**LOC123439206 – Nucleoside diphosphate kinase, Hordeum vulgare**

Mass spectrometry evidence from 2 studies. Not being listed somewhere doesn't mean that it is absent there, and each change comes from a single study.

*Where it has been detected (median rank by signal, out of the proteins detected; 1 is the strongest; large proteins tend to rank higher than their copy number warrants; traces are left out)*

root [no. 38 of 1900 (1 study)]
shoot [no. 49 of 1800 (1 study)]
root tip [no. 300 of 3900 (1 study)]

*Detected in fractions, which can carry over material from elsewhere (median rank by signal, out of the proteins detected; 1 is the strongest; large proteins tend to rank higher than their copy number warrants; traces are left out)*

root tip, chromosomes [no. 610 of 3400 (1 study)]